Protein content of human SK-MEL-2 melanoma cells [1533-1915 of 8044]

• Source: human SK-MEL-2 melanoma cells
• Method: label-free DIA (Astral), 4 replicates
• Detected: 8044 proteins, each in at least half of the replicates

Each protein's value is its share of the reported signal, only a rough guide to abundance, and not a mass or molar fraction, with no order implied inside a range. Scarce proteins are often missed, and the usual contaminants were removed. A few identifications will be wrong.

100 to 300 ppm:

| gene | protein |
| --- | --- |
| CFL2 | Cofilin-2 |
| CPNE3 | Copine-3 |
| CRK | Adapter molecule crk |
| EIF1AX | Eukaryotic translation initiation factor 1A, X-chromosomal |
| HCCS | Holocytochrome c-type synthase |
| IGF2BP3 | Insulin-like growth factor 2 mRNA-binding protein 3 |
| TSNAX | Translin-associated protein X |
| UTP18 | U3 small nucleolar RNA-associated protein 18 homolog |

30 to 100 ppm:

| gene | description |
| --- | --- |
| AASDHPPT | L-aminoadipate-semialdehyde dehydrogenase-phosphopantetheinyl transferase |
| ABI1 | Abl interactor 1 |
| ACADVL | Very long-chain specific acyl-CoA dehydrogenase, mitochondrial |
| ACIN1 | Apoptotic chromatin condensation inducer in the nucleus |
| ACSS3 | Acyl-CoA synthetase short-chain family member 3, mitochondrial |
| ACTN2 | Alpha-actinin-2 |
| ADK | Adenosine kinase |
| ADPRS | ADP-ribosylhydrolase ARH3 |
| AGFG1 | Arf-GAP domain and FG repeat-containing protein 1 |
| AIFM2 | Ferroptosis suppressor protein 1 |
| ALCAM | CD166 antigen |
| ANXA4 | Annexin A4 |
| AP2A2 | AP-2 complex subunit alpha-2 |
| AP3D1 | AP-3 complex subunit delta-1 |
| AQR | RNA helicase aquarius |
| ARGLU1 | Arginine and glutamate-rich protein 1 |
| ARMC10 | Armadillo repeat-containing protein 10 |
| ASNS | Asparagine synthetase [glutamine-hydrolyzing] |
| ATP1B1 | Sodium/potassium-transporting ATPase subunit beta-1 |
| ATP2B4 | Plasma membrane calcium-transporting ATPase 4 |
| ATP5IF1 | ATPase inhibitor, mitochondrial |
| ATP6AP1 | V-type proton ATPase subunit S1 |
| ATP6V1D | V-type proton ATPase subunit D |
| ATP6V1E1 | V-type proton ATPase subunit E 1 |
| ATP6V1H | V-type proton ATPase subunit H |
| BANF1 | Barrier-to-autointegration factor |
| BAZ1B | Tyrosine-protein kinase BAZ1B |
| BCCIP | BRCA2 and CDKN1A-interacting protein |
| BLMH | Bleomycin hydrolase |
| BLVRA | Biliverdin reductase A |
| BMS1 | Ribosome biogenesis protein BMS1 homolog |
| BRI3BP | BRI3-binding protein |
| BUD23 | 18S rRNA (guanine-N(7))-methyltransferase |
| BYSL | Bystin |
| CA8 | Carbonic anhydrase-related protein |
| CAB39 | Calcium-binding protein 39 |
| CAPN1 | Calpain-1 catalytic subunit |
| CAST | Calpastatin |
| CBR3 | Carbonyl reductase [NADPH] 3 |
| CBX1 | Chromobox protein homolog 1 |
| CCDC134 | Coiled-coil domain-containing protein 134 |
| CCDC25 | Coiled-coil domain-containing protein 25 |
| CCDC6 | Coiled-coil domain-containing protein 6 |
| CCNK | Cyclin-K |
| CD151 | CD151 antigen |
| CD2BP2 | CD2 antigen cytoplasmic tail-binding protein 2 |
| CDC23 | Cell division cycle protein 23 homolog |
| CDC34 | Ubiquitin-conjugating enzyme E2 R1 |
| CDC45 | Cell division control protein 45 homolog |
| CDC5L | Cell division cycle 5-like protein |
| CDC73 | Parafibromin |
| CDIPT | CDP-diacylglycerol--inositol 3-phosphatidyltransferase |
| CELF2 | CUGBP Elav-like family member 2 |
| CEP170 | Centrosomal protein of 170 kDa |
| CGGBP1 | CGG triplet repeat-binding protein 1 |
| CHLSN | Protein cholesin |
| CIAO1 | Probable cytosolic iron-sulfur protein assembly protein CIAO1 |
| CISD2 | CDGSH iron-sulfur domain-containing protein 2 |
| CLCN7 | H(+)/Cl(-) exchange transporter 7 |
| CNPY4 | Protein canopy homolog 4 |
| COA3 | Cytochrome c oxidase assembly factor 3 homolog, mitochondrial |
| COASY | Bifunctional coenzyme A synthase |
| COG2 | Conserved oligomeric Golgi complex subunit 2 |
| COPG2 | Coatomer subunit gamma-2 |
| COPS8 | COP9 signalosome complex subunit 8 |
| COPZ1 | Coatomer subunit zeta-1 |
| COX20 | Cytochrome c oxidase assembly protein COX20, mitochondrial |
| CPSF7 | Cleavage and polyadenylation specificity factor subunit 7 |
| CRTAP | Cartilage-associated protein |
| CRYZ | Quinone oxidoreductase |
| CSK | Tyrosine-protein kinase CSK |
| CSNK1A1 | Casein kinase I isoform alpha |
| CSNK2A1 | Casein kinase II subunit alpha |
| CSTF1 | Cleavage stimulation factor subunit 1 |
| CTBP1 | C-terminal-binding protein 1 |
| CTR9 | RNA polymerase-associated protein CTR9 homolog |
| CYFIP1 | Cytoplasmic FMR1-interacting protein 1 |
| DAP3 | Small ribosomal subunit protein mS29 |
| DDRGK1 | DDRGK domain-containing protein 1 |
| DDX42 | ATP-dependent RNA helicase DDX42 |
| DDX54 | ATP-dependent RNA helicase DDX54 |
| DERA | Deoxyribose-phosphate aldolase |
| DFFA | DNA fragmentation factor subunit alpha |
| DHRS7 | Dehydrogenase/reductase SDR family member 7 |
| DHX35 | Probable ATP-dependent RNA helicase DHX35 |
| DHX36 | ATP-dependent DNA/RNA helicase DHX36 |
| DPP3 | Dipeptidyl peptidase 3 |
| DRAP1 | Dr1-associated corepressor |
| DYNC1LI2 | Cytoplasmic dynein 1 light intermediate chain 2 |
| DYNLL1 | Dynein light chain 1, cytoplasmic |
| DYNLRB2/DYNLRB1 | Dynein light chain roadblock-type 2 |
| EHD1 | EH domain-containing protein 1 |
| EIF2B2 | Translation initiation factor eIF2B subunit beta |
| EIF2B5 | Translation initiation factor eIF2B subunit epsilon |
| ERGIC1 | Endoplasmic reticulum-Golgi intermediate compartment protein 1 |
| ERI3 | ERI1 exoribonuclease 3 |
| ERLIN1 | Erlin-1 |
| ETHE1 | Persulfide dioxygenase ETHE1, mitochondrial |
| EXOSC4 | Exosome complex component RRP41 |
| EXOSC7 | Exosome complex component RRP42 |
| FARSA | Phenylalanine--tRNA ligase alpha subunit |
| FERMT2 | Fermitin family homolog 2 |
| FHIP2A | FHF complex subunit HOOK interacting protein 2A |
| FIS1 | Mitochondrial fission 1 protein |
| FMN1 | Formin-1 |
| FOXK1 | Forkhead box protein K1 |
| FUBP3 | Far upstream element-binding protein 3 |
| GABARAPL2 | Gamma-aminobutyric acid receptor-associated protein-like 2 |
| GBE1 | 1,4-alpha-glucan-branching enzyme |
| GLG1 | Golgi apparatus protein 1 |
| GMPPB | Mannose-1-phosphate guanylyltransferase catalytic subunit beta |
| GMPR2 | GMP reductase 2 |
| GNB4 | Guanine nucleotide-binding protein subunit beta-4 |
| GPD2 | Glycerol-3-phosphate dehydrogenase, mitochondrial |
| GPNMB | Transmembrane glycoprotein NMB |
| GRN | Progranulin |
| GTSF1 | Gametocyte-specific factor 1 |
| H2BC13/H2BC5/H2BC14/… | Histone H2B type 1-L |
| HEXIM1 | Protein HEXIM1 |
| HGS | Hepatocyte growth factor-regulated tyrosine kinase substrate |
| HMGN4 | High mobility group nucleosome-binding domain-containing protein 4 |
| HNRNPH2 | Heterogeneous nuclear ribonucleoprotein H2 |
| HTATSF1 | 17S U2 SnRNP complex component HTATSF1 |
| ICAM1 | Intercellular adhesion molecule 1 |
| IK | Protein Red |
| IMPDH1 | Inosine-5'-monophosphate dehydrogenase 1 |
| INPP5F | Phosphatidylinositide phosphatase SAC2 |
| IRGQ | Immunity-related GTPase family Q protein |
| ITGAV | Integrin alpha-V |
| JPT1 | Jupiter microtubule associated homolog 1 |
| KIF2A | Kinesin-like protein KIF2A |
| KRR1 | KRR1 small subunit processome component homolog |
| KYNU | Kynureninase |
| LACTB2 | Endoribonuclease LACTB2 |
| LANCL1 | Glutathione S-transferase LANCL1 |
| LBR | Delta(14)-sterol reductase LBR |
| LIG1 | DNA ligase 1 |
| LIMS1/LIMS2 | LIM and senescent cell antigen-like-containing domain protein 1 |
| LRBA | Lipopolysaccharide-responsive and beige-like anchor protein |
| LRRFIP1 | Leucine-rich repeat flightless-interacting protein 1 |
| LSM2 | U6 snRNA-associated Sm-like protein LSm2 |
| LZIC | Protein LZIC |
| MAGEB1 | Melanoma-associated antigen B1 |
| MAGEC1 | Melanoma-associated antigen C1 |
| MAIP1 | m-AAA protease-interacting protein 1, mitochondrial |
| MAP2K3 | Dual specificity mitogen-activated protein kinase kinase 3 |
| MAT1A | S-adenosylmethionine synthase isoform type-1 |
| MBD3 | Methyl-CpG-binding domain protein 3 |
| MCAM | Cell surface glycoprotein MUC18 |
| MCMBP | Mini-chromosome maintenance complex-binding protein |
| MEMO1 | Protein MEMO1 |
| MGST1 | Microsomal glutathione S-transferase 1 |
| MLEC | Malectin |
| MOV10 | Helicase MOV-10 |
| MPHOSPH10 | U3 small nucleolar ribonucleoprotein protein MPP10 |
| MRPL1 | Large ribosomal subunit protein uL1m |
| MRPL15 | Large ribosomal subunit protein uL15m |
| MRPS2 | Small ribosomal subunit protein uS2m |
| MRPS23 | Small ribosomal subunit protein mS23 |
| MRPS27 | Small ribosomal subunit protein mS27 |
| MRPS34 | Small ribosomal subunit protein mS34 |
| MRPS6 | Small ribosomal subunit protein bS6m |
| MRPS7 | Small ribosomal subunit protein uS7m |
| MSH2 | DNA mismatch repair protein Msh2 |
| MT2A/MT1E/MT1G/… | Metallothionein-2 |
| MTCH1 | Mitochondrial carrier homolog 1 |
| MTMR11 | Myotubularin-related protein 11 |
| MVD | Diphosphomevalonate decarboxylase |
| MYH14 | Myosin-14 |
| NCAPD2 | Condensin complex subunit 1 |
| NCDN | Neurochondrin |
| NCLN | BOS complex subunit NCLN |
| NCOA5 | Nuclear receptor coactivator 5 |
| NDUFA2 | NADH dehydrogenase [ubiquinone] 1 alpha subcomplex subunit 2 |
| NDUFA6 | NADH dehydrogenase [ubiquinone] 1 alpha subcomplex subunit 6 |
| NDUFA7 | NADH dehydrogenase [ubiquinone] 1 alpha subcomplex subunit 7 |
| NDUFA8 | NADH dehydrogenase [ubiquinone] 1 alpha subcomplex subunit 8 |
| NDUFAF4 | NADH dehydrogenase [ubiquinone] 1 alpha subcomplex assembly factor 4 |
| NDUFB11 | NADH dehydrogenase [ubiquinone] 1 beta subcomplex subunit 11, mitochondrial |
| NDUFB3 | NADH dehydrogenase [ubiquinone] 1 beta subcomplex subunit 3 |
| NDUFB4 | NADH dehydrogenase [ubiquinone] 1 beta subcomplex subunit 4 |
| NDUFC2 | NADH dehydrogenase [ubiquinone] 1 subunit C2 |
| NDUFS8 | NADH dehydrogenase [ubiquinone] iron-sulfur protein 8, mitochondrial |
| NDUFV1 | NADH dehydrogenase [ubiquinone] flavoprotein 1, mitochondrial |
| NDUFV3 | NADH dehydrogenase [ubiquinone] flavoprotein 3, mitochondrial |
| NES | Nestin |
| NFS1 | Cysteine desulfurase |
| NIPSNAP2 | Protein NipSnap homolog 2 |
| NMD3 | 60S ribosomal export protein NMD3 |
| NOB1 | RNA-binding protein NOB1 |
| NOC4L | Nucleolar complex protein 4 homolog |
| NOL7 | U3 small nucleolar RNA-associated protein NOL7 |
| NOMO1/NOMO2 | BOS complex subunit NOMO1 |
| NOP53 | Ribosome biogenesis protein NOP53 |
| NOPCHAP1 | NOP protein chaperone 1 |
| NOSIP | Nitric oxide synthase-interacting protein |
| NPC1 | NPC intracellular cholesterol transporter 1 |
| NRDC | Nardilysin |
| NT5C2 | Cytosolic purine 5'-nucleotidase |
| NT5E | 5'-nucleotidase |
| NUBP1 | Cytosolic Fe-S cluster assembly factor NUBP1 |
| NUDCD2 | NudC domain-containing protein 2 |
| NUDT4/NUDT4B | Diphosphoinositol polyphosphate phosphohydrolase 2 |
| NUP133 | Nuclear pore complex protein Nup133 |
| NUP153 | Nuclear pore complex protein Nup153 |
| NUP35 | Nucleoporin NUP35 |
| OCIAD1 | OCIA domain-containing protein 1 |
| OGT | UDP-N-acetylglucosamine--peptide N-acetylglucosaminyltransferase 110 kDa subunit |
| OPA1 | Dynamin-like GTPase OPA1, mitochondrial |
| P4HA1 | Prolyl 4-hydroxylase subunit alpha-1 |
| PACSIN2 | Protein kinase C and casein kinase substrate in neurons protein 2 |
| PACSIN3 | Protein kinase C and casein kinase substrate in neurons protein 3 |
| PAK1IP1 | p21-activated protein kinase-interacting protein 1 |
| PALM2AKAP2 | PALM2-AKAP2 fusion protein |
| PALS1 | Protein PALS1 |
| PARN | Poly(A)-specific ribonuclease PARN |
| PARVA | Alpha-parvin |
| PCYT1A | Choline-phosphate cytidylyltransferase A |
| PDCD10 | Programmed cell death protein 10 |
| PDCL3 | Phosducin-like protein 3 |
| PDP1 | [Pyruvate dehydrogenase [acetyl-transferring]]-phosphatase 1, mitochondrial |
| PDXDC1 | Pyridoxal-dependent decarboxylase domain-containing protein 1 |
| PELP1 | Proline-, glutamic acid- and leucine-rich protein 1 |
| PGK2 | Phosphoglycerate kinase 2 |
| PHAX | Phosphorylated adapter RNA export protein |
| PHPT1 | 14 kDa phosphohistidine phosphatase |
| PIGT | GPI-anchor transamidase component PIGT |
| PLAA | Phospholipase A-2-activating protein |
| PLCH1 | 1-phosphatidylinositol 4,5-bisphosphate phosphodiesterase eta-1 |
| PLOD1 | Procollagen-lysine,2-oxoglutarate 5-dioxygenase 1 |
| PMEL | Melanocyte protein PMEL |
| PML | Protein PML |
| PNPT1 | Polyribonucleotide nucleotidyltransferase 1, mitochondrial |
| POFUT1 | GDP-fucose protein O-fucosyltransferase 1 |
| POLDIP3 | Polymerase delta-interacting protein 3 |
| POLE3 | DNA polymerase epsilon subunit 3 |
| POLR1C | DNA-directed RNA polymerases I and III subunit RPAC1 |
| POLR2A | DNA-directed RNA polymerase II subunit RPB1 |
| POLR2C | DNA-directed RNA polymerase II subunit RPB3 |
| POLR2K | DNA-directed RNA polymerases I, II, and III subunit RPABC4 |
| POLRMT | DNA-directed RNA polymerase, mitochondrial |
| PON2 | Serum paraoxonase/arylesterase 2 |
| PPAT | Amidophosphoribosyltransferase |
| PPCS | Phosphopantothenate--cysteine ligase |
| PPP1R18 | Phostensin |
| PPP3CA | Protein phosphatase 3 catalytic subunit alpha |
| PPT1 | Palmitoyl-protein thioesterase 1 |
| PRCP | Lysosomal Pro-X carboxypeptidase |
| PRKCD | Protein kinase C delta type |
| PRKRA | Interferon-inducible double-stranded RNA-dependent protein kinase activator A |
| PRPF31 | U4/U6 small nuclear ribonucleoprotein Prp31 |
| PRXL2A | Peroxiredoxin-like 2A |
| PSMB9 | Proteasome subunit beta type-9 |
| PSMD10 | 26S proteasome non-ATPase regulatory subunit 10 |
| PSMD3 | 26S proteasome non-ATPase regulatory subunit 3 |
| PSMD9 | 26S proteasome non-ATPase regulatory subunit 9 |
| PTGES2 | Prostaglandin E synthase 2 |
| PTGR1 | Prostaglandin reductase 1 |
| PWP1 | Periodic tryptophan protein 1 homolog |
| QNG1 | Queuosine 5'-phosphate N-glycosylase/hydrolase |
| RAB18 | Ras-related protein Rab-18 |
| RAB5A | Ras-related protein Rab-5A |
| RAB8B | Ras-related protein Rab-8B |
| RAB9A | Ras-related protein Rab-9A |
| RAE1 | mRNA export factor RAE1 |
| RAMAC/RAMACL | RNA guanine-N7 methyltransferase activating subunit |
| RANBP2 | E3 SUMO-protein ligase RanBP2 |
| RANBP6 | Ran-binding protein 6 |
| RAP1GDS1 | Rap1 GTPase-GDP dissociation stimulator 1 |
| RB1 | Retinoblastoma-associated protein |
| RBBP4 | Histone-binding protein RBBP4 |
| RBM12 | RNA-binding protein 12 |
| RBM17 | Splicing factor 45 |
| RBM28 | RNA-binding protein 28 |
| RENBP | N-acylglucosamine 2-epimerase |
| RFC5 | Replication factor C subunit 5 |
| RLBP1 | Retinaldehyde-binding protein 1 |
| RNPEP | Aminopeptidase B |
| ROCK2 | Rho-associated protein kinase 2 |
| RPE/RPEL1 | Ribulose-phosphate 3-epimerase |
| RPL39/RPL39P5 | Large ribosomal subunit protein eL39 |
| RPP30 | Ribonuclease P protein subunit p30 |
| RPRD1B | Regulation of nuclear pre-mRNA domain-containing protein 1B |
| RPS6KA3 | Ribosomal protein S6 kinase alpha-3 |
| RPS6KA5 | Ribosomal protein S6 kinase alpha-5 |
| RRM2 | Ribonucleoside-diphosphate reductase subunit M2 |
| S100A10 | Protein S100-A10 |
| SAFB2 | Scaffold attachment factor B2 |
| SAMM50 | Sorting and assembly machinery component 50 homolog |
| SCARB1 | Scavenger receptor class B member 1 |
| SCCPDH | Saccharopine dehydrogenase-like oxidoreductase |
| SCO1 | Protein SCO1 homolog, mitochondrial |
| SCP2 | Sterol carrier protein 2 |
| SCRN1 | Secernin-1 |
| SDF2 | Stromal cell-derived factor 2 |
| SEC11A | Signal peptidase complex catalytic subunit SEC11A |
| SEC23IP | SEC23-interacting protein |
| SEPTIN10 | Septin-10 |
| SERF2 | Small EDRK-rich factor 2 |
| SF1 | Splicing factor 1 |
| SF3B4 | Splicing factor 3B subunit 4 |
| SHTN1 | Shootin-1 |
| SIN3A | Paired amphipathic helix protein Sin3a |
| SLC25A10 | Mitochondrial dicarboxylate carrier |
| SLC39A14 | Metal cation symporter ZIP14 |
| SLC39A9 | Zinc transporter ZIP9 |
| SLTM | SAFB-like transcription modulator |
| SMARCB1 | SWI/SNF-related matrix-associated actin-dependent regulator of chromatin subfamily B member 1 |
| SNAP23 | Synaptosomal-associated protein 23 |
| SNRPE | Small nuclear ribonucleoprotein E |
| SNW1 | SNW domain-containing protein 1 |
| SNX1 | Sorting nexin-1 |
| SOX10 | Transcription factor SOX-10 |
| SPRYD4 | SPRY domain-containing protein 4 |
| SRI | Sorcin |
| STAU1 | Double-stranded RNA-binding protein Staufen homolog 1 |
| STRBP | Spermatid perinuclear RNA-binding protein |
| STX3 | Syntaxin-3 |
| STX7 | Syntaxin-7 |
| SUPT4H1 | Transcription elongation factor SPT4 |
| SYAP1 | Synapse-associated protein 1 |
| SYNM | Synemin |
| TACO1 | Translational activator of cytochrome c oxidase 1 |
| TBCD | Tubulin-specific chaperone D |
| TBL1XR1 | F-box-like/WD repeat-containing protein TBL1XR1 |
| TBL2 | Transducin beta-like protein 2 |
| TCAF1 | TRPM8 channel-associated factor 1 |
| TFB2M | Dimethyladenosine transferase 2, mitochondrial |
| THOP1 | Thimet oligopeptidase |
| TIGAR | Fructose-2,6-bisphosphatase TIGAR |
| TM9SF2 | Transmembrane 9 superfamily member 2 |
| TM9SF3 | Transmembrane 9 superfamily member 3 |
| TMEM167A | Protein kish-A |
| TMEM205 | Transmembrane protein 205 |
| TMEM230 | Transmembrane protein 230 |
| TMEM70 | Transmembrane protein 70, mitochondrial |
| TMEM97 | Sigma intracellular receptor 2 |
| TNPO2 | Transportin-2 |
| TRIM33 | E3 ubiquitin-protein ligase TRIM33 |
| TRIP13 | Pachytene checkpoint protein 2 homolog |
| TRMT61A | tRNA (adenine(58)-N(1))-methyltransferase catalytic subunit TRMT61A |
| TSR1 | Pre-rRNA-processing protein TSR1 homolog |
| TTI1 | TELO2-interacting protein 1 homolog |
| TUBB3 | Tubulin beta-3 chain |
| TUSC3 | Dolichyl-diphosphooligosaccharide--protein glycosyltransferase subunit TUSC3 |
| UBE2T | Ubiquitin-conjugating enzyme E2 T |
| UBR7 | Putative E3 ubiquitin-protein ligase UBR7 |
| UCK2 | Uridine-cytidine kinase 2 |
| UFC1 | Ubiquitin-fold modifier-conjugating enzyme 1 |
| UFL1 | E3 UFM1-protein ligase 1 |
| UFM1 | Ubiquitin-fold modifier 1 |
| UNC45A | Protein unc-45 homolog A |
| UQCRH | Cytochrome b-c1 complex subunit 6, mitochondrial |
| USP14 | Ubiquitin carboxyl-terminal hydrolase 14 |
| USP9X | Ubiquitin carboxyl-terminal hydrolase 9X |
| UTP15 | U3 small nucleolar RNA-associated protein 15 homolog |
| UTP3 | Something about silencing protein 10 |
| VPS25 | Vacuolar protein-sorting-associated protein 25 |
| VPS4A | Vacuolar protein sorting-associated protein 4A |
| VPS4B | Vacuolar protein sorting-associated protein 4B |
| WBP2 | WW domain-binding protein 2 |
| WDR18 | WD repeat-containing protein 18 |
| WDR36 | WD repeat-containing protein 36 |
| WDR46 | WD repeat-containing protein 46 |
| WDR55 | WD repeat-containing protein 55 |
| WDR77 | Methylosome protein WDR77 |
| WDR82 | WD repeat-containing protein 82 |
| WNK1 | Serine/threonine-protein kinase WNK1 |
| XPNPEP1 | Xaa-Pro aminopeptidase 1 |
| YBX3 | Y-box-binding protein 3 |
| YTHDC1 | YTH domain-containing protein 1 |
| ZC3H14 | Zinc finger CCCH domain-containing protein 14 |
| ZC3H18 | Zinc finger CCCH domain-containing protein 18 |
| ZNF622 | Cytoplasmic 60S subunit biogenesis factor ZNF622 |
| ZYX | Zyxin |